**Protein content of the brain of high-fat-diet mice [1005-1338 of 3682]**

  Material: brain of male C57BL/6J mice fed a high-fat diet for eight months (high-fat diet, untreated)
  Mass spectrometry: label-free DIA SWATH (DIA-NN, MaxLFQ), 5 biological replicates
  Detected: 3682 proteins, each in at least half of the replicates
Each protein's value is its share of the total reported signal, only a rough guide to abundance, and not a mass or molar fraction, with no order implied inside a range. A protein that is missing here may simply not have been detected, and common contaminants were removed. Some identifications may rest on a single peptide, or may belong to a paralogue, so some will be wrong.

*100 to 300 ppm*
Gene name	Accession	Protein name
Acaa2	Q8BWT1	3-ketoacyl-CoA thiolase, mitochondrial
Acad9	Q8JZN5	Complex I assembly factor ACAD9, mitochondrial
Acot9	Q9R0X4	Acyl-coenzyme A thioesterase 9, mitochondrial
Acsbg1	Q99PU5	Long-chain-fatty-acid--CoA ligase ACSBG1
Acsf2	Q8VCW8	Medium-chain acyl-CoA ligase ACSF2, mitochondrial
Actn2	Q9JI91	Alpha-actinin-2
Actn4	P57780	Alpha-actinin-4
Actr1a	P61164	Alpha-centractin
Actr1b	Q8R5C5	Beta-centractin
Add3	Q9QYB5	Gamma-adducin
Adh1	P00329	Alcohol dehydrogenase 1
Adh5	P28474	Alcohol dehydrogenase class-3
Agap2	Q3UHD9	Arf-GAP with GTPase, ANK repeat and PH domain-containing protein 2
Agap3	Q8VHH5	Arf-GAP with GTPase, ANK repeat and PH domain-containing protein 3
Agk	Q9ESW4	Acylglycerol kinase, mitochondrial
Ahcyl2	Q68FL4	Putative adenosylhomocysteinase 3
Ahsg	P29699	Alpha-2-HS-glycoprotein
Ak3	Q9WTP7	GTP:AMP phosphotransferase AK3, mitochondrial
Ak5	Q920P5	Adenylate kinase isoenzyme 5
Akap5	D3YVF0	A-kinase anchor protein 5
Alcam	Q61490	CD166 antigen
Aldh1a1	P24549	Aldehyde dehydrogenase 1A1
Aldh9a1	Q9JLJ2	4-trimethylaminobutyraldehyde dehydrogenase
Ank3	G5E8K5	Ankyrin-3
Anp32a	O35381	Acidic leucine-rich nuclear phosphoprotein 32 family member A
Ap1g1	P22892	AP-1 complex subunit gamma-1
Ap3d1	O54774	AP-3 complex subunit delta-1
Ap3m2	Q8R2R9	AP-3 complex subunit mu-2
Aplp1	Q03157	Amyloid beta precursor like protein 1
Appl1	Q8K3H0	DCC-interacting protein 13-alpha
Arf6	P62331	ADP-ribosylation factor 6
Arl8a	Q8VEH3	ADP-ribosylation factor-like protein 8A
Arl8b	Q9CQW2	ADP-ribosylation factor-like protein 8B
Atcay	Q8BHE3	Caytaxin
Atic	Q9CWJ9	Bifunctional purine biosynthesis protein ATIC
Atp1b3	P97370	Sodium/potassium-transporting ATPase subunit beta-3
Atxn10	P28658	Ataxin-10
Bag6	Q9Z1R2	Large proline-rich protein BAG6
Bcas1	Q80YN3	Breast carcinoma-amplified sequence 1 homolog
Bcat1	P24288	Branched-chain-amino-acid aminotransferase, cytosolic
Bcl2l13	P59017	Bcl-2-like protein 13
Bub3	Q9WVA3	Mitotic checkpoint protein BUB3
C1qb	P14106	Complement C1q subcomponent subunit B
Cacna2d3	Q9Z1L5	Voltage-dependent calcium channel subunit alpha-2/delta-3
Cacnb4	Q8R0S4	Voltage-dependent L-type calcium channel subunit beta-4
Cacybp	Q9CXW3	Calcyclin-binding protein
Camk4	P08414	Calcium/calmodulin-dependent protein kinase type IV
Capn2	O08529	Calpain-2 catalytic subunit
Capza1	P47753	F-actin-capping protein subunit alpha-1
Carmil2	Q3V3V9	Capping protein, Arp2/3 and myosin-I linker protein 2
Cars1	Q9ER72	Cysteine--tRNA ligase, cytoplasmic
Cask	O70589	Peripheral plasma membrane protein CASK
Caskin1	Q6P9K8	Caskin-1
Casq1	O09165	Calsequestrin-1
Cbr3	Q8K354	Carbonyl reductase [NADPH] 3
Ccdc6	D3YZP9	Coiled-coil domain-containing protein 6
Cd200	O54901	OX-2 membrane glycoprotein
Cd81	P35762	CD81 antigen
Cdh2	P15116	Cadherin-2
Clasp2	Q8BRT1	CLIP-associating protein 2
Cldn11	Q60771	Claudin-11
Cmas	Q99KK2	N-acylneuraminate cytidylyltransferase
Cntn2	Q61330	Contactin-2
Commd5	Q8R395	COMM domain-containing protein 5
Cops3	O88543	COP9 signalosome complex subunit 3
Cops4	O88544	COP9 signalosome complex subunit 4
Cops5	O35864	COP9 signalosome complex subunit 5
Cops6	O88545	COP9 signalosome complex subunit 6
Cops8	Q8VBV7	COP9 signalosome complex subunit 8
Cox6a1	P43024	Cytochrome c oxidase subunit 6A1, mitochondrial
Cpsf6	Q6NVF9	Cleavage and polyadenylation specificity factor subunit 6
Crk	Q64010	Adapter molecule crk
Csde1	Q91W50	Cold shock domain-containing protein E1
Csrp1	P97315	Cysteine and glycine-rich protein 1
Cst3	P21460	Cystatin-C
Cuta	Q9CQ89	Protein CutA
Cyb5r1	Q9DB73	NADH-cytochrome b5 reductase 1
Ddb1	Q3U1J4	DNA damage-binding protein 1
Ddx1	Q91VR5	ATP-dependent RNA helicase DDX1
Decr1	Q9CQ62	2,4-dienoyl-CoA reductase [(3E)-enoyl-CoA-producing], mitochondrial
Dgki	D3YWQ0	Diacylglycerol kinase iota
Dhrs1	Q99L04	Dehydrogenase/reductase SDR family member 1
Dhx9	O70133	ATP-dependent RNA helicase A
Dnajb11	Q99KV1	DnaJ homolog subfamily B member 11
Dst	Q91ZU6	Dystonin
Dtd1	Q9DD18	D-aminoacyl-tRNA deacylase 1
Dusp3	Q9D7X3	Dual specificity protein phosphatase 3
Dync1li2	Q6PDL0	Cytoplasmic dynein 1 light intermediate chain 2
Dynlt3	P56387	Dynein light chain Tctex-type 3
Ehd1	Q9WVK4	EH domain-containing protein 1
Eif2s1	Q6ZWX6	Eukaryotic translation initiation factor 2 subunit 1
Eif3f	Q9DCH4	Eukaryotic translation initiation factor 3 subunit F
Eif4h	Q9WUK2	Eukaryotic translation initiation factor 4H
Elavl1	P70372	ELAV-like protein 1
Elob	P62869	Elongin-B
Epdr1	Q99M71	Mammalian ependymin-related protein 1
Ephx2	P34914	Bifunctional epoxide hydrolase 2
Exoc7	O35250	Exocyst complex component 7
Fahd2	Fahd2	
Fam114a2	Q8VE88	Protein FAM114A2
Farsa	Q8C0C7	Phenylalanine--tRNA ligase alpha subunit
Farsb	Q9WUA2	Phenylalanine--tRNA ligase beta subunit
Fau	P62862	Ubiquitin-like FUBI-ribosomal protein eS30 fusion protein
Fgb	Q8K0E8	Fibrinogen beta chain
Fig4	Q91WF7	Polyphosphoinositide phosphatase
Fkbp3	Q62446	Peptidyl-prolyl cis-trans isomerase FKBP3
Flot2	Q60634	Flotillin-2
Fn3krp	Q8K274	Ketosamine-3-kinase
Fth1	P09528	Ferritin heavy chain
G3bp2	P97379	Ras GTPase-activating protein-binding protein 2
G6pdx	Q00612	Glucose-6-phosphate 1-dehydrogenase X
Gak	Q99KY4	Cyclin-G-associated kinase
Gclc	P97494	Glutamate--cysteine ligase catalytic subunit
Gdpd1	Q9CRY7	Lysophospholipase D GDPD1
Gltp	Q9JL62	Glycolipid transfer protein
Gmps	Q3THK7	GMP synthase [glutamine-hydrolyzing]
Gna13	P27601	Guanine nucleotide-binding protein subunit alpha-13
Gng13	Q9JMF3	Guanine nucleotide-binding protein G(I)/G(S)/G(O) subunit gamma-13
Gng7	Q61016	Guanine nucleotide-binding protein G(I)/G(S)/G(O) subunit gamma-7
Gphn	Q8BUV3	Gephyrin
Gpx1	P11352	Glutathione peroxidase 1
Gria3	Q9Z2W9	Glutamate receptor 3
Grin2b	Q01097	Glutamate receptor ionotropic, NMDA 2B
Grm2	Q14BI2	Metabotropic glutamate receptor 2
Gstk1	Q9DCM2	Glutathione S-transferase kappa 1
Gucy1b1	O54865	Guanylate cyclase soluble subunit beta-1
Guk1	Q64520	Guanylate kinase
Hdgfl3	Q9JMG7	Hepatoma-derived growth factor-related protein 3
Hebp1	Q9R257	Heme-binding protein 1
Hgs	Q99LI8	Hepatocyte growth factor-regulated tyrosine kinase substrate
Hibadh	Q99L13	3-hydroxyisobutyrate dehydrogenase, mitochondrial
Hmgb1	P63158	High mobility group protein B1
Hmgb3	O54879	High mobility group protein B3
Hmgcl	P38060	Hydroxymethylglutaryl-CoA lyase, mitochondrial
Hp1bp3	Q3TEA8	Heterochromatin protein 1-binding protein 3
Hsd17b4	P51660	Peroxisomal multifunctional enzyme type 2
Hspa1l	P16627	Heat shock 70 kDa protein 1-like
Hspa2	P17156	Heat shock-related 70 kDa protein 2
Ide	Q9JHR7	Insulin-degrading enzyme
Inpp1	P49442	Inositol polyphosphate 1-phosphatase
Inpp4a	Q9EPW0	Inositol polyphosphate-4-phosphatase type I A
Itpr1	P11881	Inositol 1,4,5-trisphosphate-gated calcium channel ITPR1
Ivd	Q9JHI5	Isovaleryl-CoA dehydrogenase, mitochondrial
Kars1	Q99MN1	Lysine--tRNA ligase
Kbtbd11	Q8BNW9	Kelch repeat and BTB domain-containing protein 11
Kcna3	P16390	Potassium voltage-gated channel subfamily A member 3
Kcnab2	P62482	Voltage-gated potassium channel subunit beta-2
Kcnd3	Q9Z0V1	A-type voltage-gated potassium channel KCND3
Kcnma1	Q08460	Calcium-activated potassium channel subunit alpha-1
Kctd12	Q6WVG3	BTB/POZ domain-containing protein KCTD12
Khdrbs3	Q9R226	KH domain-containing, RNA-binding, signal transduction-associated protein 3
Kif1a	P33173	Kinesin-like protein KIF1A
Kif5a	P33175	Kinesin heavy chain isoform 5A
Kif5c	P28738	Kinesin heavy chain isoform 5C
Kifap3	P70188	Kinesin-associated protein 3
Kifbp	Q6ZPU9	KIF-binding protein
Kpna3	O35344	Importin subunit alpha-4
Lancl1	O89112	Glutathione S-transferase LANCL1
Lancl2	Q9JJK2	LanC-like protein 2
Letm1	Q9Z2I0	Mitochondrial proton/calcium exchanger protein
Ly6h	Q9WUC3	Lymphocyte antigen 6H
Macrod2	Q3UYG8	ADP-ribose glycohydrolase MACROD2
Maoa	Q64133	Amine oxidase [flavin-containing] A
Map2k2	Q63932	Dual specificity mitogen-activated protein kinase kinase 2
Map4	P27546	Microtubule-associated protein 4
Map6d1	Q14BB9	MAP6 domain-containing protein 1
Mapk10	Q61831	Mitogen-activated protein kinase 10
Mat2b	Q99LB6	Methionine adenosyltransferase 2 subunit beta
Mccc2	Q3ULD5	Methylcrotonoyl-CoA carboxylase beta chain, mitochondrial
Mcu	Q3UMR5	Calcium uniporter protein, mitochondrial
Me1	P06801	NADP-dependent malic enzyme
Me3	Q8BMF3	NADP-dependent malic enzyme, mitochondrial
Mia2	Q91ZV0	Melanoma inhibitory activity protein 2
Micos13	Q8R404	MICOS complex subunit MIC13
Mobp	Q9D2P8	Myelin-associated oligodendrocyte basic protein
Mpc2	Q9D023	Mitochondrial pyruvate carrier 2
Mthfd1	Q922D8	C-1-tetrahydrofolate synthase, cytoplasmic
Mtmr14	Q8VEL2	Phosphatidylinositol-3,5-bisphosphate 3-phosphatase MTMR14
Mtnd4	P03911	NADH-ubiquinone oxidoreductase chain 4
Mtx2	O88441	Metaxin-2
Myh10	Q61879	Myosin-10
Myl1	P05977	Myosin light chain 1/3, skeletal muscle isoform
Naca	Naca	
Naip5	Q9R016	Baculoviral IAP repeat-containing protein 1e
Nap1l1	P28656	Nucleosome assembly protein 1-like 1
Naxd	Q9CZ42	ATP-dependent (S)-NAD(P)H-hydrate dehydratase
Ncam2	O35136	Neural cell adhesion molecule 2
Ndufa11	Q9D8B4	NADH dehydrogenase [ubiquinone] 1 alpha subcomplex subunit 11
Ndufb7	Q9CR61	NADH dehydrogenase [ubiquinone] 1 beta subcomplex subunit 7
Ndufv3	Q8BK30	NADH dehydrogenase [ubiquinone] flavoprotein 3, mitochondrial
Nedd4	P46935	E3 ubiquitin-protein ligase NEDD4
Nfu1	Q9QZ23	NFU1 iron-sulfur cluster scaffold homolog, mitochondrial
Ngef	Q8CHT1	Ephexin-1
Nlgn3	Q8BYM5	Neuroligin-3
Nnt	Q61941	NAD(P) transhydrogenase, mitochondrial
Nptx1	Q62443	Neuronal pentraxin-1
Nsfl1c	Q9CZ44	NSFL1 cofactor p47
Nt5dc3	Q3UHB1	5'-nucleotidase domain-containing protein 3
Numbl	O08919	Numb-like protein
Nup98	Q6PFD9	Nuclear pore complex protein Nup98-Nup96
Oat	P29758	Ornithine aminotransferase, mitochondrial
Ogt	Q8CGY8	UDP-N-acetylglucosamine--peptide N-acetylglucosaminyltransferase 110 kDa subunit
Olfm1	O88998	Noelin
Opa3	Q505D7	Optic atrophy 3 protein homolog
Pafah1b3	Q61205	Platelet-activating factor acetylhydrolase IB subunit alpha1
Paics	Q9DCL9	Bifunctional phosphoribosylaminoimidazole carboxylase/phosphoribosylaminoimidazole succinocarboxamide synthetase
Pcca	Q91ZA3	Propionyl-CoA carboxylase alpha chain, mitochondrial
Pccb	Q99MN9	Propionyl-CoA carboxylase beta chain, mitochondrial
Pcyox1	Q9CQF9	Prenylcysteine oxidase 1
Pcyt2	Q922E4	Ethanolamine-phosphate cytidylyltransferase
Pdcd6	P12815	Programmed cell death protein 6
Pdcd6ip	Q9WU78	Programmed cell death 6-interacting protein
Pdp1	Q3UV70	[Pyruvate dehydrogenase [acetyl-transferring]]-phosphatase 1, mitochondrial
Pex5l	Q8C437	PEX5-related protein
Phactr1	Q2M3X8	Phosphatase and actin regulator 1
Pi4ka	E9Q3L2	Phosphatidylinositol 4-kinase alpha
Pik3r1	P26450	Phosphatidylinositol 3-kinase regulatory subunit alpha
Pin1	Q9QUR7	Peptidyl-prolyl cis-trans isomerase NIMA-interacting 1
Pip4k2a	O70172	Phosphatidylinositol 5-phosphate 4-kinase type-2 alpha
Pip4k2c	Q91XU3	Phosphatidylinositol 5-phosphate 4-kinase type-2 gamma
Por	P37040	NADPH--cytochrome P450 reductase
Ppm1a	P49443	Protein phosphatase 1A
Ppp1ca	P62137	Serine/threonine-protein phosphatase PP1-alpha catalytic subunit
Ppp1r21	Q3TDD9	Protein phosphatase 1 regulatory subunit 21
Ppp2ca	P63330	Serine/threonine-protein phosphatase 2A catalytic subunit alpha isoform
Ppp2r5e	Q61151	Serine/threonine-protein phosphatase 2A 56 kDa regulatory subunit epsilon isoform
Ppp5c	Q60676	Serine/threonine-protein phosphatase 5
Praf2	Q9JIG8	PRA1 family protein 2
Prkce	P16054	Protein kinase C epsilon type
Prmt1	Q9JIF0	Protein arginine N-methyltransferase 1
Prxl2b	Q9DB60	Prostamide/prostaglandin F synthase
Psma3	O70435	Proteasome subunit alpha type-3
Psmb3	Q9R1P1	Proteasome subunit beta type-3
Psmb5	O55234	Proteasome subunit beta type-5
Psmc1	P62192	26S proteasome regulatory subunit 4
Psmc2	P46471	26S proteasome regulatory subunit 7
Psmc4	P54775	26S proteasome regulatory subunit 6B
Psmd1	Q3TXS7	26S proteasome non-ATPase regulatory subunit 1
Psmd11	Q8BG32	26S proteasome non-ATPase regulatory subunit 11
Psmd13	Q9WVJ2	26S proteasome non-ATPase regulatory subunit 13
Psmd14	O35593	26S proteasome non-ATPase regulatory subunit 14
Psmd2	Q8VDM4	26S proteasome non-ATPase regulatory subunit 2
Psmd8	Q9CX56	26S proteasome non-ATPase regulatory subunit 8
Ptbp2	Q91Z31	Polypyrimidine tract-binding protein 2
Pten	O08586	Phosphatidylinositol 3,4,5-trisphosphate 3-phosphatase and dual-specificity protein phosphatase PTEN
Ptpn23	Q6PB44	Tyrosine-protein phosphatase non-receptor type 23
Pzp	Q61838	Pregnancy zone protein
Rab21	P35282	Ras-related protein Rab-21
Rab2b	P59279	Ras-related protein Rab-2B
Rab6b	P61294	Ras-related protein Rab-6B
Rabl6	Q5U3K5	Rab-like protein 6
Ranbp1	P34022	Ran-specific GTPase-activating protein
Rapgef2	Q8CHG7	Rap guanine nucleotide exchange factor 2
Rasgrf1	P27671	Ras-specific guanine nucleotide-releasing factor 1
Rbmxl1	Q91VM5	RNA binding motif protein, X-linked-like-1
Relch	Q148V7	RAB11-binding protein RELCH
Rhot1	Q8BG51	Mitochondrial Rho GTPase 1
Rock2	P70336	Rho-associated protein kinase 2
Rogdi	Q3TDK6	Protein rogdi homolog
Rph3a	P47708	Rabphilin-3A
Rpl15	Q9CZM2	Large ribosomal subunit protein eL15
Rpl31	P62900	Large ribosomal subunit protein eL31
Rpl5	P47962	Large ribosomal subunit protein uL18
Rpl9	P51410	Large ribosomal subunit protein uL6
Rps13	P62301	Small ribosomal subunit protein uS15
Rps17	P63276	Small ribosomal subunit protein eS17
Rps29	P62274	Small ribosomal subunit protein uS14
Sbf1	Q6ZPE2	Myotubularin-related protein 5
Scamp1	Q8K021	Secretory carrier-associated membrane protein 1
Scn2a	B1AWN6	Sodium channel protein type 2 subunit alpha
Scn4b	Q7M729	Sodium channel regulatory subunit beta-4
Septin4	P28661	Septin-4
Serpinb6	Q60854	Serpin B6
Sfpq	Q8VIJ6	Splicing factor, proline- and glutamine-rich
Sgta	Q8BJU0	Small glutamine-rich tetratricopeptide repeat-containing protein alpha
Shisa7	Q8C3Q5	Protein shisa-7
Slc25a18	Q9DB41	Mitochondrial glutamate carrier 2
Slc30a3	P97441	Probable proton-coupled zinc antiporter SLC30A3
Slc4a10	Q5DTL9	Sodium-driven chloride bicarbonate exchanger
Slc9a3r1	Slc9a3r1	
Smap2	Q7TN29	Stromal membrane-associated protein 2
Snap47	Q8R570	Synaptosomal-associated protein 47
Snd1	Q78PY7	Staphylococcal nuclease domain-containing protein 1
Snrpd2	P62317	Small nuclear ribonucleoprotein Sm D2
Snx3	O70492	Sorting nexin-3
Sphkap	Q6NSW3	A-kinase anchor protein SPHKAP
Sptb	P15508	Spectrin beta chain, erythrocytic
Srcin1	Q9QWI6	SRC kinase signaling inhibitor 1
Sri	Q6P069	Sorcin
Strap	Q9Z1Z2	Serine-threonine kinase receptor-associated protein
Sub1	P11031	Activated RNA polymerase II transcriptional coactivator p15
Sugt1	Q9CX34	Protein SGT1 homolog
Sult4a1	P63046	Sulfotransferase 4A1
Supt6h	Q62383	Transcription elongation factor SPT6
Syt2	P46097	Synaptotagmin-2
Tbcb	Q9D1E6	Tubulin-folding cofactor B
Tex2	Q6ZPJ0	Testis-expressed protein 2
Tmc7	Q8C428	Transmembrane channel-like protein 7
Tmem11	Q8BK08	Transmembrane protein 11, mitochondrial
Tmem33	Q9CR67	Transmembrane protein 33
Tmod1	P49813	Tropomodulin-1
Tmx2	Q9D710	Thioredoxin-related transmembrane protein 2
Tpd52l2	Q9CYZ2	Tumor protein D54
Tpp1	O89023	Tripeptidyl-peptidase 1
Trim2	Q9ESN6	Tripartite motif-containing protein 2
Trim28	Q62318	Transcription intermediary factor 1-beta
Trio	Q0KL02	Triple functional domain protein
Tsc22d3	Q9Z2S7	TSC22 domain family protein 3
Tsn	Q62348	Translin
Tubal3	Q3UX10	Tubulin alpha chain-like 3
Twf1	Q91YR1	Twinfilin-1
Twf2	Q9Z0P5	Twinfilin-2
Txnrd1	Q9JMH6	Thioredoxin reductase 1, cytoplasmic
U2surp	Q6NV83	U2 snRNP-associated SURP motif-containing protein
Ube2k	P61087	Ubiquitin-conjugating enzyme E2 K
Ube2l3	P68037	Ubiquitin-conjugating enzyme E2 L3
Ube2m	P61082	NEDD8-conjugating enzyme Ubc12
Ube2o	Q6ZPJ3	(E3-independent) E2 ubiquitin-conjugating enzyme UBE2O
Uchl3	Q9JKB1	Ubiquitin carboxyl-terminal hydrolase isozyme L3
Ufc1	Q9CR09	Ubiquitin-fold modifier-conjugating enzyme 1
Ufm1	P61961	Ubiquitin-fold modifier 1
Usp14	Q9JMA1	Ubiquitin carboxyl-terminal hydrolase 14
Usp9x	P70398	Ubiquitin carboxyl-terminal hydrolase 9X
Vamp1	Q62442	Vesicle-associated membrane protein 1
Vps13c	Q8BX70	Intermembrane lipid transfer protein VPS13C
Vps26a	P40336	Vacuolar protein sorting-associated protein 26A
Vps26b	Q8C0E2	Vacuolar protein sorting-associated protein 26B
Vps51	Q3UVL4	Vacuolar protein sorting-associated protein 51 homolog
Vta1	Q9CR26	Vacuolar protein sorting-associated protein VTA1 homolog
Wars1	P32921	Tryptophan--tRNA ligase, cytoplasmic
Wdr13	Q91V09	WD repeat-containing protein 13
Wdr47	Q8CGF6	WD repeat-containing protein 47
Xpo1	Q6P5F9	Exportin-1
Yars1	Q91WQ3	Tyrosine--tRNA ligase, cytoplasmic